**potA – Spermidine/putrescine import ATP-binding protein PotA, Pseudomonas aeruginosa**

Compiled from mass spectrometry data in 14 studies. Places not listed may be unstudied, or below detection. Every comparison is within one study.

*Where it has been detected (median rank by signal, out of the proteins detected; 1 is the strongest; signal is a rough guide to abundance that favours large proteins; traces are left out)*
* cultured cells (Pseudomonas aeruginosa with Pseudomonas phage phiKZ) — rank 860 of 3000 (2 studies, 640 to 1100)
* cultured cells — rank 880 of 3000 (11 studies, middle half 700 to 1200)
* cultured cells (Pseudomonas aeruginosa with Pseudomonas phage WCHPA-P1) — rank 1700 of 3400 (1 study)

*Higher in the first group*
* carbenicillin (4 h) vs untreated 4 h control — Pseudomonas aeruginosa clinical isolate LESB58 grown in cation-adjusted Mueller-Hinton broth — 3.1-fold (n=4)
* hydrogen peroxide (2 h) vs untreated 2 h control — Pseudomonas aeruginosa clinical isolate LESlike1 grown in cation-adjusted Mueller-Hinton broth — 1.7-fold (n=4)
* 3 h vs 1 h of growth — Pseudomonas aeruginosa PA14 liquid cultures — 2.6-fold (n=4)

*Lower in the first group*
* nutrient-replete growth vs 48 h nitrogen starvation — Pseudomonas aeruginosa UCBPP-PA14 cells in MOPS minimal medium — 2.4-fold (n=4)
* 10 h vs 1 h of growth — Pseudomonas aeruginosa PA14 liquid cultures — 1.7-fold (n=4)